Guanine nucleotide-binding protein subunit gamma-1 (Ggamma1) in Drosophila melanogaster

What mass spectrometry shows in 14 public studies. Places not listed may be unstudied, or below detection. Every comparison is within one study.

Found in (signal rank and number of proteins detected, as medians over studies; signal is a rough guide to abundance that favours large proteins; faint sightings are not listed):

• head: rank 950 of 4600 (4 studies, 510 to 1900)
• prepupa: rank 1400 of 6900 (1 study)
• male accessory gland: rank 840 of 1500 (1 study)
• flight muscle: rank 1100 of 2200 (1 study)
• whole body: rank 1600 of 4300 (2 studies, 630 to 2600)
• female reproductive tract: rank 1000 of 1700 (1 study)
• midgut: rank 1300 of 2400 (1 study)
• testis: rank 2300 of 5700 (1 study)

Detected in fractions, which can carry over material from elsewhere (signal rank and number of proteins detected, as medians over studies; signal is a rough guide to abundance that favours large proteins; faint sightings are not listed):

• brain, mitochondria: rank 290 of 2000 (1 study)
• S2 cells, lipid droplets: rank 730 of 4100 (1 study)

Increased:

• Fl(2)d knockdown vs lacZ control knockdown, in Drosophila S2R+ cells: 39-fold (n=4)
• Acetobacter recolonization vs germ-free, in whole Drosophila melanogaster flies: 1.6-fold (n=3)

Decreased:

• P. entomophila infection (16 h) vs uninfected, in dissected guts of adult male Drosophila melanogaster: 1.9-fold (n=5)
• P. entomophila infection (16 h) vs uninfected, in dissected guts of adult female Drosophila melanogaster: 2.5-fold (n=5)
• germ-free vs conventionally reared, in whole Drosophila melanogaster flies: 1.8-fold (n=3)